## Effect of Cct8 deletion on the proteome of mouse CD4 T cells after 24 h anti-CD3/CD28 activation

Naive CD4 T cells from lymph nodes of mice lacking the chaperonin subunit Cct8 in T cells, and from wild-type mice, were activated for 24 h with plate-bound anti-CD3 and soluble anti-CD28 before live cells were sorted for proteomics. CCT folds actin, tubulin and many other proteins, and its absence impairs T cell activation.

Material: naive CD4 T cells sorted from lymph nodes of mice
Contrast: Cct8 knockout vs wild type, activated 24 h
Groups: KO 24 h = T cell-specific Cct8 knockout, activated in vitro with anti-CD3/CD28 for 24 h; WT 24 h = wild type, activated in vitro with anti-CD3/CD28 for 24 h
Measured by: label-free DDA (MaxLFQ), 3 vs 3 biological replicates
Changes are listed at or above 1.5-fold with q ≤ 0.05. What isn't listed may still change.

Of 1679 proteins compared, 7 were higher and 18 lower in “KO 24 h” than in “WT 24 h”.

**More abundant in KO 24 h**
Ifit1 (Antiviral innate immune response effector IFIT1) [Q64282]: 7.2×; Ckb (Creatine kinase B-type) [Q04447]: 4.9×; Cd247 (T-cell surface glycoprotein CD3 zeta chain) [P24161]: 4.5×; Gsn (Gelsolin) [P13020]: 3.4×; Ldhb (L-lactate dehydrogenase B chain) [P16125]: 2.4×; Sp100 (Nuclear autoantigen Sp-100) [O35892]: 2.1×; Stat1 (Signal transducer and activator of transcription 1) [P42225]: 2.1×.

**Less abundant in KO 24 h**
Cct8 (T-complex protein 1 subunit theta) [P42932]: 11×; Anxa1 (Annexin A1) [P10107]: 7.7×; Cct6a (T-complex protein 1 subunit zeta) [P80317]: 6.1×; Idi1 (Isopentenyl-diphosphate Delta-isomerase 1) [P58044]: 4.8×; Cct7 (T-complex protein 1 subunit eta) [P80313]: 4.4×; Cct3 (T-complex protein 1 subunit gamma) [P80318]: 4.1×; Tubb5 (Tubulin beta-5 chain) [P99024]: 3.7×; Tuba1a/Tuba3a/Tuba8 (Tubulin alpha-1A chain) [P68369]: 3.3×; Tcp1 (T-complex protein 1 subunit alpha) [P11983]: 3×; Cct4 (T-complex protein 1 subunit delta) [P80315]: 2.7×; Tagln2 (Transgelin-2) [Q9WVA4]: 2.7×; Trap1 (Heat shock protein 75 kDa, mitochondrial) [Q9CQN1]: 2.3×; Tubb4b/Tubb4a (Tubulin beta-4B chain) [P68372]: 2.2×; Rps15a (Small ribosomal subunit protein uS8) [P62245]: 1.8×.

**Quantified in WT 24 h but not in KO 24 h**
Eif2a (Eukaryotic translation initiation factor 2A) [Q8BJW6]: 3/3 replicates; Mrpl12 (Large ribosomal subunit protein bL12m) [Q9DB15]: 3/3 replicates; Eef1e1 (Eukaryotic translation elongation factor 1 epsilon-1) [Q9D1M4]: 3/3 replicates; Memo1 (Protein MEMO1) [Q91VH6]: 3/3 replicates.

Apart from CCT subunits and tubulins, annexin A1 and isopentenyl-diphosphate isomerase are strongly reduced. Interferon-related proteins (Ifit1, Stat1, Sp100) are higher, and CD3 zeta is higher in knockout cells, as is creatine kinase B. Eif2a, Mrpl12, Eef1e1 and Memo1 were not detected in knockout cells.